Arabidopsis thaliana P-loop containing nucleoside triphosphate hydrolases superfamily protein (MEE13.8) [F4K1G7]

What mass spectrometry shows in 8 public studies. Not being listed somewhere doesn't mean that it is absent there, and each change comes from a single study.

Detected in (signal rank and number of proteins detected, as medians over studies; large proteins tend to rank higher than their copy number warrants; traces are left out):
• rosette | no. 880 of 1600 (1 study)

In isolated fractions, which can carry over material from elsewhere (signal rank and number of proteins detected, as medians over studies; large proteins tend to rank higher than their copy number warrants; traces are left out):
• leaf nuclei, nuclear extract | no. 170 of 1600 (1 study)
• leaf, chloroplasts | no. 310 of 1400 (1 study)

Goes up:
• whole Arabidopsis thaliana plants; var1-1 mutant vs wild type, under cold stress at 12 °C: 6.7-fold (n=3)

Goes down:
• leaves of five-week-old Arabidopsis thaliana plants; 24 h high light vs control light, wild type: 3.6-fold (n=3)
• leaves of five-week-old Arabidopsis thaliana plants; 24 h high light vs control light, UPP amiRNA knockdown: 3.9-fold (n=3)
• 6-day-old Arabidopsis thaliana Col-0 seedlings; lincomycin vs untreated, in Col-0: quantified only in Col-0 control (n=3)
• 6-day-old Arabidopsis thaliana gun1-102 mutant seedlings; lincomycin vs untreated, in gun1-102 mutant: quantified only in gun1 control (n=3)

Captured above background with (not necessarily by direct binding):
• anti-GFP pull-downs from leaves of adult Arabidopsis thaliana plants inoculated with Pseudomonas syringae pv. tomato DC3000 (HopZ1a); YFP-RH3 pull-down vs untransformed control, Pst DC3000 (HopZ1a) inoculated: 3-fold (n=3)
• m7GTP cap pull-downs from whole eif4e1 knockout Arabidopsis thaliana plants vs blank agarose bead pull-downs from whole eif4e1 knockout Arabidopsis thaliana plants; m7GTP cap pull-down vs blank agarose bead control, mock-inoculated: quantified only in KO mock cap (n=2)